# Zea mays Tubulin beta-2 chain (TUBB2)

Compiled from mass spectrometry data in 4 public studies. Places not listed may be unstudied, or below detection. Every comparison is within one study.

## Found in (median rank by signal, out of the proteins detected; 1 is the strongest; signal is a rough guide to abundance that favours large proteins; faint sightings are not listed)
- embryo	#340 of 1700 (1 study)
- callus	#840 of 1400 (1 study)
- root	#2600 of 5200 (1 study)

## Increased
- leaves of popcorn maize seedlings of the osmotic-tolerant inbred line 1824-2; PEG osmotic stress vs control in tolerant line: 2.2x (n=3)
- leaves of popcorn maize seedlings of the osmotic-sensitive inbred line 1877-3; PEG osmotic stress vs control in sensitive line: 2.7x (n=3)
- roots of popcorn maize seedlings of the osmotic-sensitive inbred line 1877-3; PEG osmotic stress vs control in sensitive line: quantified only in Sensitive PEG (n=3)

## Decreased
- callus induced in culture from immature zygotic embryos of maize Tuxpeño VS-535 vs immature zygotic embryos of maize Tuxpeño VS-535; callus induced from immature embryo (one month) vs immature embryo: 2.6x (n=3)
- callus induced in culture from mature zygotic embryos of maize Tuxpeño VS-535 vs mature zygotic embryos of maize Tuxpeño VS-535; callus induced from mature embryo (one month) vs mature embryo: 3.4x (n=3)

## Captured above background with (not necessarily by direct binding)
- streptavidin pull-downs from shoot apices of maize plants treated with biotin vs streptavidin pull-downs from shoot apices of maize non-transgenic plants treated with biotin; BAM1D-TurboID pull-down vs non-transgenic pull-down: 2.5x (n=3)